At4g36850 – AT4G36850 protein in Arabidopsis thaliana [AT4G36850]

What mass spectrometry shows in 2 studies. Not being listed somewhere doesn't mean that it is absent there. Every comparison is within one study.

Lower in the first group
* shoots of Arabidopsis thaliana seedlings | 48 h phosphate resupply vs continued phosphate starvation | 2.7-fold (n=4)

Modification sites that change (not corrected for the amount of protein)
* S174 and/or T180 phosphorylation (AT4G36850): Arabidopsis thaliana suspension cell cultures | phosphate vs phosphate-starved | quantified only in starved (n=4)
* S178 phosphorylation (AT4G36850): Arabidopsis thaliana suspension cell cultures | phosphate vs phosphate-starved | quantified only in starved (n=4)